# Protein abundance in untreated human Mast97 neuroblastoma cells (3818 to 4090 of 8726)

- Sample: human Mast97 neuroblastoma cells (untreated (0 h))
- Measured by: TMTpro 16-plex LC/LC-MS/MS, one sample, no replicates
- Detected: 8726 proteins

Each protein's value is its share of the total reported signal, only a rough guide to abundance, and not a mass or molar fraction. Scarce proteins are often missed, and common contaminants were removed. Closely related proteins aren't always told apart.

| Rank | Gene | Accession | Protein name | Abundance (ppm) |
| --- | --- | --- | --- | --- |
| 3818 | ZNF687 | Q8N1G0 | Zinc finger protein 687 | 30 |
| 3819 | CPAP | Q9HC77 | Centrosomal P4.1-associated protein | 30 |
| 3820 | TSEN34 | Q9BSV6 | tRNA-splicing endonuclease subunit Sen34 | 30 |
| 3821 | EPHB3 | P54753 | Ephrin type-B receptor 3 | 30 |
| 3822 | MEX3D | Q86XN8 | RNA-binding protein MEX3D | 30 |
| 3823 | COPS8 | Q99627 | COP9 signalosome complex subunit 8 | 30 |
| 3824 | THOC5 | Q13769 | THO complex subunit 5 | 30 |
| 3825 | SLC1A5 | Q15758 | Neutral amino acid transporter B(0) | 30 |
| 3826 | ZNF281 | Q9Y2X9 | Zinc finger protein 281 | 30 |
| 3827 | CRKL | P46109 | Crk-like protein | 30 |
| 3828 | GUF1 | Q8N442 | Translation factor GUF1, mitochondrial | 30 |
| 3829 | ATP5MJ | P56378 | ATP synthase F(0) complex subunit j, mitochondrial | 29 |
| 3830 | AKAP11 | Q9UKA4 | A-kinase anchor protein 11 | 29 |
| 3831 | SLC25A29 | Q8N8R3 | Mitochondrial basic amino acids transporter | 29 |
| 3832 | TNRC6B | Q9UPQ9 | Trinucleotide repeat-containing gene 6B protein | 29 |
| 3833 | Q59ES3 | Q59ES3 | Amino acid transporter | 29 |
| 3834 | LUZP1 | Q86V48 | Leucine zipper protein 1 | 29 |
| 3835 | PPP3CC | P48454 | Serine/threonine-protein phosphatase 2B catalytic subunit gamma isoform | 29 |
| 3836 | TMEM97 | Q5BJF2 | Sigma intracellular receptor 2 | 29 |
| 3837 | C1orf122_38273505_256aa | C1orf122_38273505_256aa |  | 29 |
| 3838 | TAOK3 | Q9H2K8 | Serine/threonine-protein kinase TAO3 | 29 |
| 3839 | COL2A1 | P02458 | Collagen alpha-1(II) chain | 29 |
| 3840 | YTHDC2 | Q9H6S0 | 3'-5' RNA helicase YTHDC2 | 29 |
| 3841 | ZNF595 | Q8IYB9 | Zinc finger protein 595 | 29 |
| 3842 | AXIN1 | O15169 | Axin-1 | 29 |
| 3843 | GPAA1_145137633_183aa | GPAA1_145137633_183aa |  | 29 |
| 3844 | ANKMY2 | Q8IV38 | Ankyrin repeat and MYND domain-containing protein 2 | 29 |
| 3845 | FADD | Q13158 | FAS-associated death domain protein | 29 |
| 3846 | NDUFS8 | O00217 | NADH dehydrogenase [ubiquinone] iron-sulfur protein 8, mitochondrial | 29 |
| 3847 | CCP110 | O43303 | Centriolar coiled-coil protein of 110 kDa | 29 |
| 3848 | NCBP2AS2 | Q69YL0 | Protein NCBP2AS2 | 29 |
| 3849 | CGN | Q9P2M7 | Cingulin | 29 |
| 3850 | INTS9 | Q9NV88 | Integrator complex subunit 9 | 29 |
| 3851 | UBA5 | Q9GZZ9 | Ubiquitin-like modifier-activating enzyme 5 | 29 |
| 3852 | CHMP2B | Q9UQN3 | Charged multivesicular body protein 2b | 29 |
| 3853 | CCDC88A | Q3V6T2 | Girdin | 29 |
| 3854 | B4DZX1 | B4DZX1 | 4'-phosphopantetheine phosphatase | 29 |
| 3855 | CHTOP | Q9Y3Y2 | Chromatin target of PRMT1 protein | 29 |
| 3856 | ACOT13 | Q9NPJ3 | Acyl-coenzyme A thioesterase 13 | 29 |
| 3857 | HAGH | Q16775 | Hydroxyacylglutathione hydrolase, mitochondrial | 29 |
| 3858 | RPS6KA1 | Q15418 | Ribosomal protein S6 kinase alpha-1 | 29 |
| 3859 | HCFC2 | Q9Y5Z7 | Host cell factor 2 | 29 |
| 3860 | PHPT1 | Q9NRX4 | 14 kDa phosphohistidine phosphatase | 29 |
| 3861 | NKAPD1 | Q6ZUT1 | Uncharacterized protein NKAPD1 | 29 |
| 3862 | DNMT3B | Q9UBC3 | DNA (cytosine-5)-methyltransferase 3B | 29 |
| 3863 | ERCC6L | Q2NKX8 | DNA excision repair protein ERCC-6-like | 29 |
| 3864 | HMGCR | P04035 | 3-hydroxy-3-methylglutaryl-coenzyme A reductase | 29 |
| 3865 | NCLN | Q969V3 | BOS complex subunit NCLN | 29 |
| 3866 | WDR7 | Q9Y4E6 | WD repeat-containing protein 7 | 29 |
| 3867 | FABP6 | P51161 | Gastrotropin | 29 |
| 3868 | NSMCE2 | Q96MF7 | E3 SUMO-protein ligase NSE2 | 29 |
| 3869 | RTKN | Q9BST9 | Rhotekin | 29 |
| 3870 | GPAA1 | O43292 | GPI-anchor transamidase component GPAA1 | 29 |
| 3871 | BRAT1 | Q6PJG6 | Integrator complex assembly factor BRAT1 | 29 |
| 3872 | CUEDC2 | Q9H467 | CUE domain-containing protein 2 | 29 |
| 3873 | PRPF39 | Q86UA1 | Pre-mRNA-processing factor 39 | 29 |
| 3874 | PRRC2C_171481227_171aa | PRRC2C_171481227_171aa |  | 29 |
| 3875 | NOS1AP | O75052 | Carboxyl-terminal PDZ ligand of neuronal nitric oxide synthase protein | 29 |
| 3876 | PELI1 | Q96FA3 | E3 ubiquitin-protein ligase pellino homolog 1 | 29 |
| 3877 | DHTKD1 | Q96HY7 | 2-oxoadipate dehydrogenase complex component E1 | 29 |
| 3878 | ERCC3 | P19447 | General transcription and DNA repair factor IIH helicase/translocase subunit XPB | 29 |
| 3879 | PPP1R12B | O60237 | Protein phosphatase 1 regulatory subunit 12B | 29 |
| 3880 | RALBP1 | Q15311 | RalA-binding protein 1 | 29 |
| 3881 | COPS7A | Q9UBW8 | COP9 signalosome complex subunit 7a | 29 |
| 3882 | SURF1 | Q15526 | Surfeit locus protein 1 | 29 |
| 3883 | SCYL2 | Q6P3W7 | SCY1-like protein 2 | 29 |
| 3884 | PNKP | Q96T60 | Bifunctional polynucleotide phosphatase/kinase | 29 |
| 3885 | ZMYM4 | Q5VZL5 | Zinc finger MYM-type protein 4 | 29 |
| 3886 | NME4 | O00746 | Nucleoside diphosphate kinase, mitochondrial | 29 |
| 3887 | LRRFIP2 | Q9Y608 | Leucine-rich repeat flightless-interacting protein 2 | 29 |
| 3888 | TBC1D10B | Q4KMP7 | TBC1 domain family member 10B | 29 |
| 3889 | PLOD1 | Q02809 | Procollagen-lysine,2-oxoglutarate 5-dioxygenase 1 | 29 |
| 3890 | ALG1 | Q9BT22 | Chitobiosyldiphosphodolichol beta-mannosyltransferase | 29 |
| 3891 | ZNF346 | Q9UL40 | Zinc finger protein 346 | 29 |
| 3892 | ARFGEF2 | Q9Y6D5 | Brefeldin A-inhibited guanine nucleotide-exchange protein 2 | 29 |
| 3893 | PEG10 | A0A087WX23 | Retrotransposon-derived protein PEG10 | 29 |
| 3894 | ATF2 | P15336 | Cyclic AMP-dependent transcription factor ATF-2 | 29 |
| 3895 | B4E1J2 | B4E1J2 | cDNA FLJ54229 | 29 |
| 3896 | PCLAF | Q15004 | PCNA-associated factor | 29 |
| 3897 | SCML2 | Q9UQR0 | Sex comb on midleg-like protein 2 | 29 |
| 3898 | ATR | Q13535 | Serine/threonine-protein kinase ATR | 29 |
| 3899 | USP3 | Q9Y6I4 | Ubiquitin carboxyl-terminal hydrolase 3 | 29 |
| 3900 | PPIL2 | Q13356 | RING-type E3 ubiquitin-protein ligase PPIL2 | 29 |
| 3901 | WWP2 | O00308 | NEDD4-like E3 ubiquitin-protein ligase WWP2 | 29 |
| 3902 | CALCOCO2 | Q13137 | Calcium-binding and coiled-coil domain-containing protein 2 | 29 |
| 3903 | ATE1 | O95260 | Arginyl-tRNA--protein transferase 1 | 29 |
| 3904 | C19orf53 | Q9UNZ5 | Leydig cell tumor 10 kDa protein homolog | 29 |
| 3905 | FECH | P22830 | Ferrochelatase, mitochondrial | 28 |
| 3906 | KRI1 | Q8N9T8 | Protein KRI1 homolog | 28 |
| 3907 | MTMR3 | Q13615 | Phosphatidylinositol-3,5-bisphosphate 3-phosphatase MTMR3 | 28 |
| 3908 | CCNB1 | P14635 | G2/mitotic-specific cyclin-B1 | 28 |
| 3909 | ATP8A1 | Q9Y2Q0 | Phospholipid-transporting ATPase IA | 28 |
| 3910 | CLPB | Q9H078 | Mitochondrial disaggregase | 28 |
| 3911 | TRIAP1 | O43715 | TP53-regulated inhibitor of apoptosis 1 | 28 |
| 3912 | FKBP11 | Q9NYL4 | Peptidyl-prolyl cis-trans isomerase FKBP11 | 28 |
| 3913 | FYCO1 | Q9BQS8 | FYVE and coiled-coil domain-containing protein 1 | 28 |
| 3914 | VPS26B | Q4G0F5 | Vacuolar protein sorting-associated protein 26B | 28 |
| 3915 | FAF1 | Q9UNN5 | FAS-associated factor 1 | 28 |
| 3916 | FASTKD2 | Q9NYY8 | FAST kinase domain-containing protein 2, mitochondrial | 28 |
| 3917 | CHD1L | Q86WJ1 | Chromodomain-helicase-DNA-binding protein 1-like | 28 |
| 3918 | SYT5 | O00445 | Synaptotagmin-5 | 28 |
| 3919 | PAXBP1 | Q9Y5B6 | PAX3- and PAX7-binding protein 1 | 28 |
| 3920 | LRRC58 | Q96CX6 | Leucine-rich repeat-containing protein 58 | 28 |
| 3921 | APAF1 | O14727 | Apoptotic protease-activating factor 1 | 28 |
| 3922 | UCHL3 | P15374 | Ubiquitin carboxyl-terminal hydrolase isozyme L3 | 28 |
| 3923 | PPP1R13B | Q96KQ4 | Apoptosis-stimulating of p53 protein 1 | 28 |
| 3924 | ATP6 | A0A343H8W6 | ATP synthase subunit a | 28 |
| 3925 | KAT14 | Q9H8E8 | Cysteine-rich protein 2-binding protein | 28 |
| 3926 | FAM114A2 | Q9NRY5 | Protein FAM114A2 | 28 |
| 3927 | PPP2R2D | Q66LE6 | Serine/threonine-protein phosphatase 2A 55 kDa regulatory subunit B delta isoform | 28 |
| 3928 | SLIT1 | O75093 | Slit homolog 1 protein | 28 |
| 3929 | CASP3 | P42574 | Caspase-3 | 28 |
| 3930 | STK38 | Q15208 | Serine/threonine-protein kinase 38 | 28 |
| 3931 | PANK4 | Q9NVE7 | 4'-phosphopantetheine phosphatase | 28 |
| 3932 | YIPF4 | Q9BSR8 | Protein YIPF4 | 28 |
| 3933 | FLJ00169 | Q8TEM4 | ADP-ribosylation factor-like protein 6-interacting protein 4 | 28 |
| 3934 | PELP1 | Q8IZL8 | Proline-, glutamic acid- and leucine-rich protein 1 | 28 |
| 3935 | PKN1 | Q16512 | Serine/threonine-protein kinase N1 | 28 |
| 3936 | TBC1D9B | Q66K14 | TBC1 domain family member 9B | 28 |
| 3937 | LENG1 | Q96BZ8 | Leukocyte receptor cluster member 1 | 28 |
| 3938 | NENF | Q9UMX5 | Neudesin | 28 |
| 3939 | KPNA6 | O60684 | Importin subunit alpha-7 | 28 |
| 3940 | RAB3C | Q96E17 | Ras-related protein Rab-3C | 28 |
| 3941 | COQ8A | Q8NI60 | Atypical kinase COQ8A, mitochondrial | 28 |
| 3942 | DAXX | Q9UER7 | Death domain-associated protein 6 | 28 |
| 3943 | TMTC3 | Q6ZXV5 | Protein O-mannosyl-transferase TMTC3 | 28 |
| 3944 | IKBKB | O14920 | Inhibitor of nuclear factor kappa-B kinase subunit beta | 28 |
| 3945 | MPRIP | A0A494BZV2 | Myosin phosphatase Rho-interacting protein | 28 |
| 3946 | RTN4IP1 | Q8WWV3 | NAD(P)H oxidoreductase RTN4IP1, mitochondrial | 28 |
| 3947 | IFT140 | Q96RY7 | Intraflagellar transport protein 140 homolog | 28 |
| 3948 | CLIP2 | Q9UDT6 | CAP-Gly domain-containing linker protein 2 | 28 |
| 3949 | RRP8 | O43159 | Ribosomal RNA-processing protein 8 | 28 |
| 3950 | IRS2 | Q9Y4H2 | Insulin receptor substrate 2 | 28 |
| 3951 | TRUB2 | O95900 | Pseudouridylate synthase TRUB2, mitochondrial | 28 |
| 3952 | COL24A1 | Q17RW2 | Collagen alpha-1(XXIV) chain | 28 |
| 3953 | OCIAD2 | Q56VL3 | OCIA domain-containing protein 2 | 28 |
| 3954 | KIAA1217 | Q5T5P2 | Sickle tail protein homolog | 28 |
| 3955 | RBM28 | Q9NW13 | RNA-binding protein 28 | 28 |
| 3956 | CCDC85C | A6NKD9 | Coiled-coil domain-containing protein 85C | 28 |
| 3957 | NAGK | Q9UJ70 | N-acetyl-D-glucosamine kinase | 28 |
| 3958 | MRTFA | A0A499FIJ6 | Myocardin-related transcription factor A | 28 |
| 3959 | EXOSC4 | Q9NPD3 | Exosome complex component RRP41 | 28 |
| 3960 | RPL7L1 | Q6DKI1 | Ribosomal protein uL30-like | 28 |
| 3961 | MBNL1 | Q9NR56 | Muscleblind-like protein 1 | 28 |
| 3962 | CHMP2A | O43633 | Charged multivesicular body protein 2a | 28 |
| 3963 | INPP4A | Q96PE3 | Inositol polyphosphate-4-phosphatase type I A | 28 |
| 3964 | TLL2 | Q9Y6L7 | Tolloid-like protein 2 | 28 |
| 3965 | TRMT1L | Q7Z2T5 | tRNA (guanine(27)-N(2))-dimethyltransferase | 28 |
| 3966 | FOXP1 | Q9H334 | Forkhead box protein P1 | 28 |
| 3967 | KLHL13 | Q9P2N7 | Kelch-like protein 13 | 28 |
| 3968 | MRPS18B | Q9Y676 | Small ribosomal subunit protein mS40 | 28 |
| 3969 | DR1 | Q01658 | Protein Dr1 | 28 |
| 3970 | SUCLG2 | Q96I99 | Succinate--CoA ligase [GDP-forming] subunit beta, mitochondrial | 28 |
| 3971 | ZNF576 | Q9H609 | Zinc finger protein 576 | 28 |
| 3972 | TTC5 | Q8N0Z6 | Tetratricopeptide repeat protein 5 | 28 |
| 3973 | DHX57 | Q6P158 | Putative ATP-dependent RNA helicase DHX57 | 28 |
| 3974 | ALMS1 | Q8TCU4 | Centrosome-associated protein ALMS1 | 28 |
| 3975 | HDAC4 | P56524 | Histone deacetylase 4 | 28 |
| 3976 | CDC25C | P30307 | M-phase inducer phosphatase 3 | 28 |
| 3977 | UBAP2 | Q5T6F2 | Ubiquitin-associated protein 2 | 28 |
| 3978 | PTGR1 | Q14914 | Prostaglandin reductase 1 | 28 |
| 3979 | TANC2 | Q9HCD6 | Protein TANC2 | 28 |
| 3980 | RAPH1 | C9K0J5 | Ras association (RalGDS/AF-6) and pleckstrin homology domains 1, isoform CRA_b | 28 |
| 3981 | UAP1L1 | Q3KQV9 | UDP-N-acetylhexosamine pyrophosphorylase-like protein 1 | 28 |
| 3982 | LRPAP1 | P30533 | Alpha-2-macroglobulin receptor-associated protein | 28 |
| 3983 | NUDT5 | Q9UKK9 | ADP-sugar pyrophosphatase | 28 |
| 3984 | NUDT16 | Q96DE0 | U8 snoRNA-decapping enzyme | 28 |
| 3985 | EBF2 | Q9HAK2 | Transcription factor COE2 | 28 |
| 3986 | B3KSV9 | B3KSV9 | cDNA FLJ37148 fis, clone BRACE2025333, highly similar to Homo sapiens Na+/H+ exchange regulatory co-factor (NHERF) mRNA | 28 |
| 3987 | TNRC6C | A0A1B0GU24 | Trinucleotide repeat-containing gene 6C protein | 28 |
| 3988 | POLR3E | Q9NVU0 | DNA-directed RNA polymerase III subunit RPC5 | 28 |
| 3989 | UBN1 | Q9NPG3 | Ubinuclein-1 | 28 |
| 3990 | GHDC | Q8N2G8 | GH3 domain-containing protein | 28 |
| 3991 | WDR46 | O15213 | WD repeat-containing protein 46 | 28 |
| 3992 | NSA2 | O95478 | Ribosome biogenesis protein NSA2 homolog | 28 |
| 3993 | CBL | P22681 | E3 ubiquitin-protein ligase CBL | 28 |
| 3994 | SAP130 | Q9H0E3 | Histone deacetylase complex subunit SAP130 | 28 |
| 3995 | SELENOW | P63302 | Selenoprotein W | 28 |
| 3996 | RBM19 | Q9Y4C8 | Probable RNA-binding protein 19 | 27 |
| 3997 | UBR1 | Q8IWV7 | E3 ubiquitin-protein ligase UBR1 | 27 |
| 3998 | ESYT2 | A0FGR8 | Extended synaptotagmin-2 | 27 |
| 3999 | MYT1 | Q01538 | Myelin transcription factor 1 | 27 |
| 4000 | WNK3 | Q9BYP7 | Serine/threonine-protein kinase WNK3 | 27 |
| 4001 | SNX1 | Q13596 | Sorting nexin-1 | 27 |
| 4002 | MRPL28 | Q13084 | Large ribosomal subunit protein bL28m | 27 |
| 4003 | TRIP12 | Q14669 | E3 ubiquitin-protein ligase TRIP12 | 27 |
| 4004 | KAT7 | O95251 | Histone acetyltransferase KAT7 | 27 |
| 4005 | SPATS2L | Q9NUQ6 | SPATS2-like protein | 27 |
| 4006 | IPO8 | O15397 | Importin-8 | 27 |
| 4007 | LRFN4 | Q6PK41 | LRFN4 protein | 27 |
| 4008 | KYAT3 | Q6YP21 | Kynurenine--oxoglutarate transaminase 3 | 27 |
| 4009 | TSC2 | P49815 | Tuberin | 27 |
| 4010 | USP32 | Q8NFA0 | Ubiquitin carboxyl-terminal hydrolase 32 | 27 |
| 4011 | B4DQA3 | B4DQA3 | cDNA FLJ58603, highly similar to Actin-binding LIM protein 1 | 27 |
| 4012 | TEX2 | Q8IWB9 | Testis-expressed protein 2 | 27 |
| 4013 | MCCC1 | Q96RQ3 | Methylcrotonoyl-CoA carboxylase subunit alpha, mitochondrial | 27 |
| 4014 | FRYL | O94915 | Protein furry homolog-like | 27 |
| 4015 | TMED2 | Q15363 | Transmembrane emp24 domain-containing protein 2 | 27 |
| 4016 | C8orf33 | Q9H7E9 | UPF0488 protein C8orf33 | 27 |
| 4017 | ARPP19 | P56211 | cAMP-regulated phosphoprotein 19 | 27 |
| 4018 | PTPN21 | Q16825 | Tyrosine-protein phosphatase non-receptor type 21 | 27 |
| 4019 | NR2C2 | P49116 | Nuclear receptor subfamily 2 group C member 2 | 27 |
| 4020 | SLC4A7 | Q9Y6M7 | Sodium bicarbonate cotransporter 3 | 27 |
| 4021 | TCF12 | Q99081 | Transcription factor 12 | 27 |
| 4022 | POFUT1 | Q9H488 | GDP-fucose protein O-fucosyltransferase 1 | 27 |
| 4023 | TMEM35A | Q53FP2 | Novel acetylcholine receptor chaperone | 27 |
| 4024 | C1orf174 | Q8IYL3 | UPF0688 protein C1orf174 | 27 |
| 4025 | ANKZF1 | Q9H8Y5 | tRNA endonuclease ANKZF1 | 27 |
| 4026 | GOLGA6L10 | A0A087X0T7 | Golgin subfamily A member 6-like protein 10 | 27 |
| 4027 | PTPN2 | P17706 | Tyrosine-protein phosphatase non-receptor type 2 | 27 |
| 4028 | STRN | O43815 | Striatin | 27 |
| 4029 | LIMD2 | Q9BT23 | LIM domain-containing protein 2 | 27 |
| 4030 | PPP2R5B | Q15173 | Serine/threonine-protein phosphatase 2A 56 kDa regulatory subunit beta isoform | 27 |
| 4031 | PHF8 | Q9UPP1 | Histone lysine demethylase PHF8 | 27 |
| 4032 | USP10 | Q14694 | Ubiquitin carboxyl-terminal hydrolase 10 | 27 |
| 4033 | ZC3HC1 | Q86WB0 | Zinc finger C3HC-type protein 1 | 27 |
| 4034 | STX5 | Q13190 | Syntaxin-5 | 27 |
| 4035 | DKFZp451C205 | Q8N3S0 | GrpE protein homolog | 27 |
| 4036 | ALG5 | Q9Y673 | Dolichyl-phosphate beta-glucosyltransferase | 27 |
| 4037 | SCX | Q7RTU7 | Basic helix-loop-helix transcription factor scleraxis | 27 |
| 4038 | A0A087WT57 | A0A087WT57 | Uncharacterized protein | 27 |
| 4039 | ATG7 | O95352 | Ubiquitin-like modifier-activating enzyme ATG7 | 27 |
| 4040 | PIK3C2A | O00443 | Phosphatidylinositol 4-phosphate 3-kinase C2 domain-containing subunit alpha | 27 |
| 4041 | CYB5R4 | Q7L1T6 | Cytochrome b5 reductase 4 | 27 |
| 4042 | POLA2 | Q14181 | DNA polymerase alpha subunit B | 27 |
| 4043 | MSANTD2 | Q6P1R3 | Myb/SANT-like DNA-binding domain-containing protein 2 | 27 |
| 4044 | TRIM32 | Q13049 | E3 ubiquitin-protein ligase TRIM32 | 27 |
| 4045 | UPF3B | Q9BZI7 | Regulator of nonsense transcripts 3B | 27 |
| 4046 | SLC7A6 | Q92536 | Y+L amino acid transporter 2 | 27 |
| 4047 | ATG3 | Q9NT62 | Ubiquitin-like-conjugating enzyme ATG3 | 27 |
| 4048 | YJU2 | Q9BW85 | Splicing factor YJU2 | 27 |
| 4049 | GLUL | P15104 | Glutamine synthetase | 27 |
| 4050 | TSPAN3 | O60637 | Tetraspanin-3 | 27 |
| 4051 | CHMP3 | Q9Y3E7 | Charged multivesicular body protein 3 | 27 |
| 4052 | EIF2AK4 | Q9P2K8 | eIF-2-alpha kinase GCN2 | 27 |
| 4053 | PRKAA1 | Q13131 | 5'-AMP-activated protein kinase catalytic subunit alpha-1 | 27 |
| 4054 | BBS1 | Q8NFJ9 | BBSome complex member BBS1 | 27 |
| 4055 | RIC8A | Q9NPQ8 | Chaperone Ric-8A | 27 |
| 4056 | PDE3B | Q13370 | cGMP-inhibited 3',5'-cyclic phosphodiesterase 3B | 27 |
| 4057 | DDHD1 | Q8NEL9 | Phospholipase DDHD1 | 27 |
| 4058 | METTL2A | Q96IZ6 | tRNA N(3)-cytidine methyltransferase METTL2A | 27 |
| 4059 | TUT7 | Q5VYS8 | Terminal uridylyltransferase 7 | 27 |
| 4060 | CD2AP | Q9Y5K6 | CD2-associated protein | 27 |
| 4061 | PTDSS1 | P48651 | Phosphatidylserine synthase 1 | 27 |
| 4062 | IAH1 | Q2TAA2 | Isoamyl acetate-hydrolyzing esterase 1 homolog | 27 |
| 4063 | TUT1 | Q9H6E5 | Speckle targeted PIP5K1A-regulated poly(A) polymerase | 27 |
| 4064 | CHPF | Q8IZ52 | Chondroitin sulfate synthase 2 | 27 |
| 4065 | FADS1 | A0A0A0MR51 | Acyl-CoA (8-3)-desaturase | 27 |
| 4066 | BOLA3 | Q53S33 | BolA-like protein 3 | 27 |
| 4067 | ISOC2 | Q96AB3 | Isochorismatase domain-containing protein 2 | 27 |
| 4068 | COG2 | Q14746 | Conserved oligomeric Golgi complex subunit 2 | 27 |
| 4069 | P4HA2 | O15460 | Prolyl 4-hydroxylase subunit alpha-2 | 27 |
| 4070 | STRN3 | Q13033 | Striatin-3 | 27 |
| 4071 | GON4L | Q3T8J9 | GON-4-like protein | 27 |
| 4072 | NSUN4 | Q96CB9 | 5-cytosine rRNA methyltransferase NSUN4 | 27 |
| 4073 | SCCPDH | Q8NBX0 | Saccharopine dehydrogenase-like oxidoreductase | 27 |
| 4074 | CDC34 | P49427 | Ubiquitin-conjugating enzyme E2 R1 | 27 |
| 4075 | BRD2 | P25440 | Bromodomain-containing protein 2 | 27 |
| 4076 | PPP1R21 | Q6ZMI0 | Protein phosphatase 1 regulatory subunit 21 | 27 |
| 4077 | GOLGA3 | Q08378 | Golgin subfamily A member 3 | 27 |
| 4078 | PDK2 | Q15119 | [Pyruvate dehydrogenase (acetyl-transferring)] kinase isozyme 2, mitochondrial | 27 |
| 4079 | TMEM132E | Q6IEE7 | Transmembrane protein 132E | 27 |
| 4080 | CSRP1 | P21291 | Cysteine and glycine-rich protein 1 | 27 |
| 4081 | CXorf38 | Q8TB03 | Uncharacterized protein CXorf38 | 27 |
| 4082 | EXOSC9 | Q06265 | Exosome complex component RRP45 | 27 |
| 4083 | HEATR5B | Q9P2D3 | HEAT repeat-containing protein 5B | 27 |
| 4084 | ACBD6 | Q9BR61 | Acyl-CoA-binding domain-containing protein 6 | 27 |
| 4085 | MIOS | Q9NXC5 | GATOR2 complex protein MIOS | 27 |
| 4086 | EVI5L | Q96CN4 | EVI5-like protein | 27 |
| 4087 | PDCD6 | O75340 | Programmed cell death protein 6 | 27 |
| 4088 | MAK16 | Q9BXY0 | Protein MAK16 homolog | 26 |
| 4089 | MAP7 | Q14244 | Ensconsin | 26 |
| 4090 | MVK | Q03426 | Mevalonate kinase | 26 |